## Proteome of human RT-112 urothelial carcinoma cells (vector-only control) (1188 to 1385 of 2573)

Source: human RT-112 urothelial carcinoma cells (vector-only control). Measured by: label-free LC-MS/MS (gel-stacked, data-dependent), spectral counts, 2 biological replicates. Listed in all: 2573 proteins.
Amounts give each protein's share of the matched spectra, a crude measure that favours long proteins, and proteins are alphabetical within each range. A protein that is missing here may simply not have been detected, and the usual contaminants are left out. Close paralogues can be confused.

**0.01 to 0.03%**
  AARS2
  ACADSB
  ACOT8
  ACOT9
  ACP1
  ACSL4
  ADA
  ADH5
  ADK
  ADSL
  AKR1A1
  AKR1B1
  AKR1C3
  AKR7A2
  AP2M1
  ARHGEF18
  ARPC3
  ATP6V1B2
  ATP6V1C1
  AUP1
  B3GALT5
  BAG5
  BPNT2
  CACYBP
  CAPZA2
  CAV1
  CC2D1A
  CEACAM1
  CKMT1A
  CLPX
  CMAS
  CMPK1
  COASY
  COPS2
  COPS4
  COPZ1
  CPSF2
  CPSF6
  CSNK1A1
  CSNK2B
  CSRP1
  CTSC
  CYRIB
  DBT
  DDRGK1
  DDX19A
  DHCR7
  DICER1
  DOCK10
  DPM1
  DPYSL2
  DYNC1LI2
  DYNLL1
  EIF2B1
  EIF3K
  EIF4A2
  ELP1
  EMG1
  EML2
  EML4
  FASTKD2
  FKBP2
  FLOT1
  FMR1
  FUS
  GFM2
  GNAQ
  GNE
  GORASP2
  GRB7
  GRHPR
  GSTK1
  H3C1
  HLA-C
  HPGD
  HSD17B12
  IDI1
  IGF2BP3
  INPP4B
  ITGB5
  KDELR2
  LAMA5
  LEMD2
  LGALS8
  LRRC47
  LYPLA1
  MAP2K3
  MICALL1
  MKI67
  MMS19
  MMUT
  MRPL39
  MRPL4
  MRPS22
  MRPS23
  MT-CO2
  MVK
  MYG1
  NAA25
  NAA50
  NASP
  NBN
  NDUFA13
  NDUFA8
  NDUFB9
  NOL11
  NOP58
  NUDCD1
  NUP153
  NUP210
  NUP85
  NUP98
  PAFAH1B3
  PCYT1A
  PDCL3
  PIGT
  PIGU
  PMPCA
  PNN
  POLDIP2
  POLDIP3
  PON2
  POTEJ
  PPME1
  PPP2CB
  PPP2R2A
  PPP4R3A
  PRKAR1A
  PRRC1
  PSMB4
  PSMB7
  PYCARD
  QSOX1
  RAB12
  RAB18
  RABGAP1
  RABGGTA
  RDH13
  RFC5
  RMDN1
  RNF20
  RPA1
  RPL11
  RPL13A
  RPL35A
  RPP30
  RPS18
  RPS23
  RPS27
  RSL1D1
  S100A16
  S100A6
  SAE1
  SART3
  SCAF4
  SDHB
  SEC22B
  SEH1L
  SEMA4B
  SEPTIN11
  SF3B4
  SLC25A10
  SLC35B2
  SLIRP
  SMARCC2
  SNCG
  SNRPD2
  SNX5
  SOAT1
  SOD1
  SOD2
  STAU1
  STXBP2
  SUCLA2
  SYMPK
  TARS2
  THOC1
  THOC6
  TIGAR
  TMEM97
  TMX2
  TOP1
  TRIP6
  TSN
  TWF1
  TXNDC17
  UPF2
  UQCRB
  UTP14A
  UTP15
  UTP4
  VAT1
  VPS29
  VPS45
  XAB2
  YBX3
  YLPM1
  YWHAH